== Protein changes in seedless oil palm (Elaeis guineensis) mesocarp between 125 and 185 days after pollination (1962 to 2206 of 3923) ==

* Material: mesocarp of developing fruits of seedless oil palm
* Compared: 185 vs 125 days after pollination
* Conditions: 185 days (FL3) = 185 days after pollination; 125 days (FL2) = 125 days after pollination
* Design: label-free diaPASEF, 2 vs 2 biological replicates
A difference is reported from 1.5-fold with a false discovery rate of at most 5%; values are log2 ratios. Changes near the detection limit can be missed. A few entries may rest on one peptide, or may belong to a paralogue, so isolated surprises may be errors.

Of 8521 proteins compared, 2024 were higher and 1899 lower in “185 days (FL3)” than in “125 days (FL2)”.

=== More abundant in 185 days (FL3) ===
Gene or accession,Protein,Log2 ratio
ncbi_105035082,XP_010908792.1 uncharacterized protein LOC105035082,+1.3
ncbi_105035704,XP_010909662.1 uncharacterized protein LOC105035704 isoform X1,+1.3
ncbi_105057797,XP_010938798.1 BI1-like protein,+1.3
ncbi_105053983,XP_010933642.1 coatomer subunit alpha-1,+1.3
ncbi_105061006,XP_010943217.1 gallate 1-beta-glucosyltransferase,+1.3
ncbi_105044947,XP_010921355.2 probable protein phosphatase 2C 47,+1.3
ncbi_105058280,XP_019709468.1 CSC1-like protein HYP1,+1.3
ncbi_105049008,XP_010926845.1 uncharacterized protein LOC105049008 isoform X1,+1.3
ncbi_105053882,"XP_010933513.1 pyruvate kinase isozyme G, chloroplastic",+1.3
ncbi_105052287,XP_010931356.1 MACPF domain-containing protein CAD1 isoform X1,+1.3
ncbi_105039221,XP_010913603.1 long chain acyl-CoA synthetase 4 isoform X1,+1.3
ncbi_105034933,XP_010908580.1 pollen-specific leucine-rich repeat extensin-like protein 2,+1.3
ncbi_105042038,XP_029119459.1 probable nucleoredoxin 1,+1.3
ncbi_105035832,XP_010910159.1 acyl transferase 4,+1.3
ncbi_105047686,XP_010925031.1 cytidine deaminase 1,+1.3
ncbi_105056430,"XP_010936926.1 copper-transporting ATPase PAA2, chloroplastic",+1.3
ncbi_105049755,XP_010927800.1 protein transport protein sec24,+1.3
ncbi_105035901,"XP_010909913.1 cationic amino acid transporter 2, vacuolar",+1.3
ncbi_105054726,"XP_029123652.1 protochlorophyllide-dependent translocon component 52, chloroplastic isoform X1",+1.3
ncbi_105032359,XP_010905100.1 heavy metal-associated isoprenylated plant protein 39,+1.3
ncbi_105058438,XP_010939682.1 uncharacterized protein LOC105058438 isoform X1,+1.3
ncbi_105048624,XP_010926288.1 ras-related protein RABH1e,+1.3
ncbi_105061150,XP_019701565.2 vacuolar protein-sorting-associated protein 33 homolog,+1.3
ncbi_105032229,XP_010904950.1 protein ROOT HAIR DEFECTIVE 3,+1.3
ncbi_105056327,"XP_010936789.1 phosphoribosylglycinamide formyltransferase, chloroplastic",+1.3
ncbi_105050291,XP_010928553.1 NLR family CARD domain-containing protein 3 isoform X1,+1.3
ncbi_105045824,XP_029120619.1 probable ubiquitin-conjugating enzyme E2 C isoform X1,+1.3
ncbi_105036025,"XP_010910062.1 probable phytol kinase 2, chloroplastic",+1.3
ncbi_105053706,XP_010933267.1 uncharacterized protein At2g24330,+1.3
ncbi_105044896,XP_010921280.1 probable apyrase 1,+1.3
ncbi_105059277,XP_010940822.1 histone-lysine N-methyltransferase SETD1B,+1.3
ncbi_105043511,XP_010919383.1 cytochrome P450 84A1,+1.3
ncbi_105050866,XP_010929374.1 7-dehydrocholesterol reductase,+1.3
ncbi_105047967,XP_010925428.1 ectonucleotide pyrophosphatase/phosphodiesterase family member 3,+1.3
ncbi_105033013,XP_010905937.1 uncharacterized protein LOC105033013,+1.2
ncbi_105031982,XP_010904595.1 eukaryotic peptide chain release factor subunit 1-3,+1.2
ncbi_105054768,XP_010934660.1 protein EXORDIUM-like 3,+1.2
ncbi_105045381,XP_010921942.1 uncharacterized protein LOC105045381,+1.2
ncbi_105054145,XP_010933889.1 peroxisomal membrane protein 11-5,+1.2
ncbi_105037129,XP_010911130.2 protein SWEETIE,+1.2
ncbi_105051730,"XP_010930617.1 pyruvate kinase 1, cytosolic",+1.2
ncbi_105049466,XP_019707608.1 LOW QUALITY PROTEIN: 25.3 kDa vesicle transport protein-like,+1.2
ncbi_105061474,XP_010943829.1 vesicle-associated membrane protein 727,+1.2
ncbi_105040966,XP_010916034.1 trans-resveratrol di-O-methyltransferase,+1.2
ncbi_105051697,XP_010930555.1 cullin-associated NEDD8-dissociated protein 1,+1.2
ncbi_105046224,XP_010923038.1 AP-1 complex subunit mu-2,+1.2
ncbi_105042554,XP_010918125.1 uncharacterized protein LOC105042554 isoform X1,+1.2
ncbi_105052944,"XP_010932231.1 homogentisate geranylgeranyltransferase, chloroplastic",+1.2
ncbi_105055064,XP_010935072.1 PI-PLC X-box domain-containing protein DDB_G0293730,+1.2
ncbi_105034440,XP_029117459.1 peptidyl-prolyl cis-trans isomerase A1-like isoform X1,+1.2
ncbi_105045385,XP_010921949.1 mitogen-activated protein kinase 15,+1.2
ncbi_105051917,XP_010911056.2 CBS domain-containing protein CBSCBSPB3,+1.2
ncbi_105046592,"XP_010923533.1 probable ribose-5-phosphate isomerase 3, chloroplastic",+1.2
ncbi_105053479,XP_010932965.1 protein STRICTOSIDINE SYNTHASE-LIKE 3,+1.2
ncbi_105050509,"XP_010928864.1 outer envelope protein 80, chloroplastic",+1.2
ncbi_105042770,XP_010918390.1 heat shock cognate 70 kDa protein 2,+1.2
ncbi_105056183,XP_010936596.1 uncharacterized protein LOC105056183,+1.2
ncbi_105036717,"XP_010910760.1 1-deoxy-D-xylulose 5-phosphate reductoisomerase, chloroplastic, partial",+1.2
ncbi_105043096,XP_019705834.1 ubiquitin-conjugating enzyme E2 4,+1.2
ncbi_105052628,XP_010931803.1 protein EXPORTIN 1A,+1.2
ncbi_105053068,XP_019709012.1 exocyst complex component EXO70B1,+1.2
ncbi_105055076,"XP_010935086.2 bifunctional protein FolD 4, chloroplastic",+1.2
ncbi_105053424,"XP_010932864.1 glutathione reductase, chloroplastic",+1.2
ncbi_105045104,XP_029120385.1 phospholipid-transporting ATPase 1 isoform X3,+1.2
ncbi_105058742,"XP_010940067.1 monodehydroascorbate reductase 2, peroxisomal",+1.2
ncbi_105060683,XP_010942782.1 ADP-ribosylation factor-like protein 8a,+1.2
ncbi_105051953,XP_010930908.1 nicotinate phosphoribosyltransferase 1 isoform X1,+1.2
ncbi_105056640,"XP_010937206.1 cystathionine gamma-synthase 1, chloroplastic isoform X1",+1.2
ncbi_105041640,"XP_029119355.1 probable glucan 1,3-beta-glucosidase A",+1.2
ncbi_105038997,XP_010913256.1 aspartyl protease family protein At5g10770,+1.2
ncbi_105056937,XP_010937621.1 E3 ubiquitin-protein ligase PRT6 isoform X1,+1.2
ncbi_105034148,XP_010907497.1 caffeoylshikimate esterase,+1.2
ncbi_105050560,XP_010928939.1 mitochondrial uncoupling protein 1 isoform X1,+1.2
ncbi_105047665,XP_010925000.3 LOW QUALITY PROTEIN: protein ROOT HAIR DEFECTIVE 3,+1.2
ncbi_105041670,"XP_019704731.2 4-alpha-glucanotransferase DPE1, chloroplastic/amyloplastic isoform X1",+1.2
ncbi_105045397,"XP_010921962.1 glutathione synthetase, chloroplastic isoform X1",+1.2
ncbi_105049102,XP_010926963.1 mitochondrial fission 1 protein A,+1.2
ncbi_105056285,"XP_010936730.2 1-deoxy-D-xylulose 5-phosphate reductoisomerase, chloroplastic",+1.2
ncbi_105042199,XP_010917620.1 transmembrane emp24 domain-containing protein p24beta3,+1.2
ncbi_105043312,XP_010919113.1 mitogen-activated protein kinase 2,+1.2
ncbi_105042133,"XP_010917535.1 6-phosphogluconate dehydrogenase, decarboxylating 3, chloroplastic",+1.2
ncbi_105032364,XP_010905108.1 probable ascorbate-specific transmembrane electron transporter 1,+1.2
ncbi_105054270,XP_010934067.2 LOW QUALITY PROTEIN: putative vesicle-associated membrane protein 726,+1.2
ncbi_105034974,"XP_019702720.1 rhodanese-like/PpiC domain-containing protein 12, chloroplastic isoform X1",+1.2
ncbi_105040545,"XP_010915413.1 phosphoribosylaminoimidazole carboxylase, chloroplastic isoform X1",+1.2
ncbi_105046291,XP_010923145.2 steroid 5-alpha-reductase DET2,+1.2
ncbi_105052477,XP_010931598.1 protein YIPF5 homolog,+1.2
ncbi_105042656,XP_010918245.1 phosphoinositide phosphatase SAC6 isoform X1,+1.2
ncbi_105059458,XP_010941056.1 peroxisomal acyl-coenzyme A oxidase 1,+1.2
ncbi_105050855,XP_010929349.1 uncharacterized protein LOC105050855,+1.2
ncbi_105060928,XP_010943118.2 uncharacterized protein LOC105060928 isoform X1,+1.2
ncbi_105047855,XP_010925264.1 uncharacterized protein LOC105047855,+1.2
ncbi_105056220,XP_010936642.1 uncharacterized protein LOC105056220 isoform X1,+1.2
ncbi_105043172,XP_010918921.1 C2 domain-containing protein At1g53590 isoform X1,+1.2
ncbi_105044813,XP_010921134.1 expansin-A2,+1.2
ncbi_105049432,"XP_010927368.2 CCR4-NOT transcription complex subunit 10, partial",+1.2
ncbi_105058266,XP_010939452.1 protein transport protein SEC23,+1.2
ncbi_109506510,XP_019709934.1 probable beta-D-xylosidase 7,+1.2
ncbi_105034818,XP_029117563.1 U-box domain-containing protein 44,+1.2
ncbi_105044310,XP_010920463.1 synaptotagmin-3,+1.2
ncbi_105061440,XP_010943783.1 protein ABHD11,+1.2
ncbi_105060587,XP_010942665.1 bystin,+1.2
ncbi_105056624,XP_019710069.1 methyltransferase-like protein 7A,+1.2
ncbi_105036626,XP_010910681.1 transportin-1,+1.2
ncbi_105059925,XP_010941742.1 histone H2AX,+1.2
ncbi_105057578,XP_019704319.1 PI-PLC X domain-containing protein At5g67130,+1.2
ncbi_105054950,"XP_010934913.1 tricetin 3',4',5'-O-trimethyltransferase",+1.2
ncbi_105054203,XP_010933963.1 60S ribosomal protein L15,+1.2
ncbi_105049914,XP_019707853.1 proteasome activator subunit 4 isoform X1,+1.2
ncbi_105044178,XP_019705393.1 uncharacterized protein LOC105044178,+1.2
ncbi_105044364,XP_010920530.1 hsp70-binding protein 1 isoform X1,+1.2
ncbi_105044019,XP_029120053.1 probable 26S proteasome non-ATPase regulatory subunit 3 isoform X1,+1.2
ncbi_105056921,XP_010937594.1 uncharacterized protein C24B11.05,+1.2
ncbi_105056784,"XP_010937394.1 phospho-2-dehydro-3-deoxyheptonate aldolase 1, chloroplastic",+1.2
ncbi_105043575,"XP_019705396.1 probable plastid-lipid-associated protein 10, chloroplastic",+1.2
ncbi_105048125,XP_010925634.1 peptide-N4-(N-acetyl-beta-glucosaminyl)asparagine amidase A,+1.2
ncbi_105048833,"XP_010926595.2 uncharacterized protein LOC105048833, partial",+1.2
ncbi_109505727,XP_019705397.1 uncharacterized protein LOC109505727,+1.2
ncbi_105051311,XP_019708201.1 probable Ufm1-specific protease isoform X1,+1.2
ncbi_105060154,XP_010942061.1 hydroxycinnamoyltransferase 1,+1.2
ncbi_105053779,XP_019709384.1 probable 26S proteasome non-ATPase regulatory subunit 3 isoform X1,+1.2
ncbi_105053205,XP_010932591.1 uncharacterized protein LOC105053205 isoform X1,+1.2
ncbi_105046024,XP_010922803.2 uncharacterized protein LOC105046024,+1.2

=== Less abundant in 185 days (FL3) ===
Id,Protein name,Log2 ratio
ncbi_105060748,XP_010942879.1 heterogeneous nuclear ribonucleoprotein 1,-1.2
ncbi_105056656,XP_010937239.1 GRF1-interacting factor 2,-1.2
ncbi_105055613,"XP_010935798.1 sec-independent protein translocase protein TATB, chloroplastic isoform X1",-1.2
ncbi_105051136,XP_010929739.1 ankyrin repeat and SAM domain-containing protein 6,-1.2
ncbi_105058678,XP_010939980.1 RNA demethylase ALKBH10B,-1.2
ncbi_105035700,XP_010909653.1 zinc finger CCCH domain-containing protein 13 isoform X1,-1.2
ncbi_105059686,XP_010941393.1 NADH dehydrogenase [ubiquinone] 1 beta subcomplex subunit 2,-1.2
ncbi_105035100,"XP_010908815.1 probable 1-deoxy-D-xylulose-5-phosphate synthase, chloroplastic",-1.2
ncbi_105048980,XP_010926805.1 la protein 1,-1.2
ncbi_105057564,XP_010938507.1 serine carboxypeptidase II-3 isoform X1,-1.2
ncbi_105040630,XP_010915549.1 cationic amino acid transporter 5-like,-1.2
ncbi_105045577,XP_010922219.1 uncharacterized protein LOC105045577 isoform X1,-1.2
ncbi_105037371,XP_010911346.1 hydroxyacylglutathione hydrolase cytoplasmic,-1.2
ncbi_105052896,XP_010932178.1 40S ribosomal protein S15,-1.2
ncbi_105053811,XP_029123147.1 bZIP transcription factor 68 isoform X1,-1.2
ncbi_105049656,XP_010927686.1 actin-related protein 2/3 complex subunit 4 isoform X1,-1.2
ncbi_109505733,XP_029119723.1 superoxide dismutase,-1.2
ncbi_105044967,XP_010921390.1 LOW QUALITY PROTEIN: ABC transporter I family member 20,-1.1
ncbi_105034082,XP_010907407.1 metal tolerance protein 1,-1.1
ncbi_105052972,"XP_010932264.1 28 kDa ribonucleoprotein, chloroplastic",-1.1
ncbi_105043905,XP_010919932.1 uncharacterized protein LOC105043905,-1.1
ncbi_105045364,"XP_010921922.2 acyl carrier protein 2, mitochondrial",-1.1
ncbi_105048331,XP_010925924.1 putative ubiquitin-conjugating enzyme E2 38,-1.1
ncbi_105058462,XP_010939708.1 protein DMR6-LIKE OXYGENASE 2 isoform X1,-1.1
ncbi_105042395,XP_010917882.1 EEF1A lysine methyltransferase 1 isoform X1,-1.1
ncbi_105038217,XP_010912245.1 uncharacterized protein LOC105038217,-1.1
ncbi_105055948,XP_010936291.1 SWI/SNF complex subunit SWI3D,-1.1
ncbi_105036031,XP_010910098.1 single myb histone 4,-1.1
ncbi_105035643,XP_010909565.1 nucleobase-ascorbate transporter 12,-1.1
ncbi_105035984,XP_010910012.1 chalcone--flavonone isomerase,-1.1
ncbi_105059911,"XP_029116243.1 peptidyl-prolyl cis-trans isomerase FKBP13, chloroplastic isoform X1",-1.1
ncbi_105038442,"XP_029117722.1 beta-fructofuranosidase, insoluble isoenzyme 4-like",-1.1
ncbi_105037578,XP_010911525.3 protein IN2-1 homolog B isoform X1,-1.1
ncbi_105033124,XP_010906091.1 probable serine/threonine-protein kinase SIS8 isoform X1,-1.1
ncbi_105043252,XP_010919028.1 nascent polypeptide-associated complex subunit alpha-like protein 4,-1.1
ncbi_105035906,XP_029117915.1 probable LRR receptor-like serine/threonine-protein kinase At1g53440,-1.1
ncbi_105035204,XP_010908960.1 protein TONNEAU 1a,-1.1
ncbi_105050558,XP_010928937.1 ataxin-3 homolog,-1.1
ncbi_105058722,XP_010940044.1 40S ribosomal protein S18,-1.1
ncbi_105046578,XP_010923507.1 LOW QUALITY PROTEIN: RNA-binding protein 47,-1.1
ncbi_105039017,XP_010913296.1 nuclear transcription factor Y subunit B-4 isoform X1,-1.1
ncbi_105047738,XP_010925101.1 GDSL esterase/lipase CPRD49 isoform X1,-1.1
ncbi_105041754,XP_029119383.1 KH domain-containing protein At4g18375,-1.1
ncbi_105050994,XP_010929535.1 nascent polypeptide-associated complex subunit beta,-1.1
ncbi_105035463,XP_029117794.1 uncharacterized protein LOC105035463 isoform X2,-1.1
ncbi_105058154,XP_010939284.1 phosphatidylinositol transfer protein 3 isoform X1,-1.1
ncbi_105048882,XP_010926660.1 HMG-Y-related protein A,-1.1
ncbi_105042772,XP_010918395.1 far upstream element-binding protein 3,-1.1
ncbi_105047314,XP_010924490.1 probable protein arginine N-methyltransferase 1,-1.1
ncbi_105038119,XP_029118327.1 nicotinamidase 1,-1.1
ncbi_105045063,XP_010921526.1 disease resistance RPP8-like protein 3,-1.1
ncbi_105056271,XP_010936710.1 uncharacterized protein LOC105056271,-1.1
ncbi_105044908,XP_010921293.2 LOW QUALITY PROTEIN: U11/U12 small nuclear ribonucleoprotein 65 kDa protein,-1.1
ncbi_105050563,XP_029122197.1 proliferating cell nuclear antigen,-1.1
ncbi_105058951,"XP_010940339.2 photosystem II stability/assembly factor HCF136, chloroplastic",-1.1
ncbi_105059892,XP_010941689.1 uncharacterized protein LOC105059892 isoform X1,-1.1
ncbi_105059069,XP_010940533.1 superoxide dismutase,-1.1
ncbi_105041721,XP_010917030.1 NAP1-related protein 2,-1.1
ncbi_105056952,XP_010937642.1 60S ribosomal protein L36-3,-1.1
ncbi_105032967,XP_010905877.1 mitochondrial import inner membrane translocase subunit TIM22-4,-1.1
ncbi_105047656,XP_010924989.1 uncharacterized protein LOC105047656,-1.1
ncbi_105035044,XP_010908741.1 histone deacetylase HDT2,-1.1
ncbi_105045682,XP_010922352.1 uncharacterized protein OsI_027940 isoform X1,-1.1
ncbi_105033010,XP_010905932.1 membrane-anchored ubiquitin-fold protein 3 isoform X1,-1.1
ncbi_105034911,XP_010908542.1 uncharacterized protein LOC105034911 isoform X1,-1.1
ncbi_105053051,XP_010932359.1 KH domain-containing protein At4g18375 isoform X1,-1.1
ncbi_105049207,"XP_010927080.1 glycine cleavage system H protein 2, mitochondrial",-1.1
ncbi_105043619,XP_010919525.1 uncharacterized protein LOC105043619,-1.1
ncbi_105034492,XP_010907984.1 methyl-CpG-binding domain-containing protein 11 isoform X1,-1.1
ncbi_105054280,"XP_010934074.1 phosphoglucomutase, chloroplastic",-1.1
ncbi_105044496,XP_010920723.1 glutelin type-D 1,-1.1
ncbi_105056886,"XP_010937542.1 NADPH-dependent aldo-keto reductase, chloroplastic isoform X1",-1.1
ncbi_105059514,"XP_010941138.1 ATP-dependent zinc metalloprotease FTSH 2, chloroplastic",-1.1
ncbi_105060661,XP_029116439.1 elongation factor 1-delta 1,-1.1
ncbi_105057198,XP_010938005.1 superoxide dismutase,-1.1
ncbi_105058731,"XP_010940056.2 glutamate dehydrogenase 1, mitochondrial isoform X1",-1.1
ncbi_105039906,XP_010914528.1 probable prefoldin subunit 2,-1.1
ncbi_105054005,XP_010933673.1 peroxisome biogenesis protein 19-2,-1.1
ncbi_105037604,XP_010911576.1 PITH domain-containing protein 1 isoform X1,-1.1
ncbi_105044666,"XP_010920944.1 L-ascorbate peroxidase, cytosolic",-1.1
ncbi_105059180,XP_010940714.1 putative G3BP-like protein,-1.1
ncbi_105043682,XP_010919639.1 autophagy-related protein 3,-1.1
ncbi_105051821,XP_010930747.1 replication factor C subunit 2,-1.1
ncbi_105044285,XP_010920408.1 60S ribosomal protein L12,-1.1
ncbi_105038041,XP_010912028.1 40S ribosomal protein S10-1,-1.1
ncbi_105056566,XP_010937104.1 thyroid adenoma-associated protein homolog,-1.1
ncbi_105058230,XP_029124241.1 uncharacterized protein LOC105058230 isoform X1,-1.1
ncbi_105053864,XP_010933482.1 abscisic acid receptor PYR1,-1.1
ncbi_105038220,XP_010912250.1 60S acidic ribosomal protein P2B,-1.1
ncbi_105049893,XP_010927978.1 protein NSP-INTERACTING KINASE 1 isoform X1,-1.1
ncbi_105059888,XP_010941685.1 40S ribosomal protein S11,-1.1
ncbi_105050284,"XP_010928537.1 ferredoxin-thioredoxin reductase catalytic chain, chloroplastic isoform X1",-1.1
ncbi_105047264,XP_010924420.1 uncharacterized protein At4g28440,-1.1
ncbi_105049739,XP_010927783.1 LOW QUALITY PROTEIN: ubiquitin thioesterase otubain-like,-1.1
ncbi_105051071,"XP_010929652.1 acyl carrier protein 1, chloroplastic",-1.1
ncbi_105060581,"XP_010942657.1 LOW QUALITY PROTEIN: protein CURVATURE THYLAKOID 1D, chloroplastic",-1.1
ncbi_105053883,XP_010933515.1 NADH dehydrogenase [ubiquinone] 1 alpha subcomplex assembly factor 3 isoform X1,-1.1
ncbi_105052801,"XP_010932029.2 LOW QUALITY PROTEIN: DEAD-box ATP-dependent RNA helicase 3B, chloroplastic",-1.1
ncbi_105054742,XP_010934628.1 heat shock protein 83,-1.1
ncbi_105042955,XP_010918634.1 uncharacterized protein LOC105042955,-1.1
ncbi_105058770,XP_029124374.1 calreticulin isoform X1,-1.1
ncbi_105034274,XP_010907658.1 sorbitol dehydrogenase,-1.1
ncbi_105052650,XP_010931837.1 zinc finger CCCH domain-containing protein 13,-1.1
ncbi_105049379,"XP_010927302.1 uncharacterized protein At2g39795, mitochondrial",-1.1
ncbi_105054478,"XP_019710987.1 5-formyltetrahydrofolate cyclo-ligase, mitochondrial isoform X1",-1.1
ncbi_105032937,XP_010905844.1 uncharacterized protein LOC105032937,-1.1
ncbi_105057144,XP_010937928.1 protein G1-like7,-1.1
ncbi_105045288,,-1.1
ncbi_105059802,XP_010941551.1 60S acidic ribosomal protein P0,-1.1
ncbi_105049932,"XP_010928038.1 39S ribosomal protein L46, mitochondrial",-1.1
ncbi_105040531,XP_010915395.1 2-oxoglutarate-Fe(II) type oxidoreductase hxnY isoform X1,-1.1
ncbi_105048207,XP_010925739.1 LOW QUALITY PROTEIN: DEAD-box ATP-dependent RNA helicase 31-like,-1.1
ncbi_105058606,XP_010939881.1 oligouridylate-binding protein 1B isoform X1,-1.1
ncbi_105058075,XP_010939164.1 erlin-2-B isoform X1,-1.1
ncbi_105057576,"XP_010938522.1 iron-sulfur assembly protein IscA-like 2, mitochondrial",-1.1
ncbi_105057722,XP_019710482.1 xylose isomerase isoform X2,-1.1
ncbi_105043681,XP_010919638.1 PLAT domain-containing protein 3,-1.1
ncbi_105049130,XP_010926994.1 uncharacterized protein LOC105049130,-1.1
ncbi_105032365,XP_010905109.1 remorin,-1.1
ncbi_105032660,XP_029116923.1 serine/arginine-rich splicing factor SR34A isoform X1,-1.1
ncbi_105044127,XP_010920222.1 ER membrane protein complex subunit 8/9 homolog,-1.1
ncbi_105057030,XP_019710423.1 ecotropic viral integration site 5 protein homolog isoform X1,-1.1